# Danio rerio yme1l1b (ATP-dependent zinc metalloprotease YME1L1)

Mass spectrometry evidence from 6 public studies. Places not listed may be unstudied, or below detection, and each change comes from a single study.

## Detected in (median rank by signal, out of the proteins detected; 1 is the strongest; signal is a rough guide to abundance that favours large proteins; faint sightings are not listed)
liver [#860 of 5200 (1 study)]
PAC2 cells [#2300 of 6400 (1 study)]
embryo [#1800 of 3800 (1 study)]
sperm [#2700 of 4700 (1 study)]
ventricle [#3000 of 5000 (1 study)]
larval trunk [#3800 of 5700 (1 study)]
atrium [#3700 of 5300 (1 study)]